## Akkermansia muciniphila Amuc_1190 (enoyl-[acyl-carrier-protein] reductase)

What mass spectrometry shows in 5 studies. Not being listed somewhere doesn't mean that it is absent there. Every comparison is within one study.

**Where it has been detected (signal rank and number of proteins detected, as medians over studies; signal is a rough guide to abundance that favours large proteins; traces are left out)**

• cultured cells  #110 of 710 (3 studies, 71 to 370)
• feces (Mus musculus with Bacteroides caecimuris with Akkermansia muciniphila)  #1500 of 3900 (1 study)

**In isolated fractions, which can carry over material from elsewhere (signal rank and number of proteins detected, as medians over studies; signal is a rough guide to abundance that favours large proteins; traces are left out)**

• cultured cells, extracellular vesicles  #84 of 1200 (1 study)
• cultured cells, EV-free supernatant  #170 of 1000 (1 study)

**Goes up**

• feces of gnotobiotic mice colonized with Bacteroides caecimuris | added Akkermansia muciniphila vs Bacteroides caecimuris alone, in control mice | quantified only in wild type, +Akkermansia (n=6)
• feces of gnotobiotic mice colonized with Bacteroides caecimuris | added Akkermansia muciniphila vs Bacteroides caecimuris alone, in Hsp60-deleted mice | quantified only in Hsp60 deletion, +Akkermansia (n=6)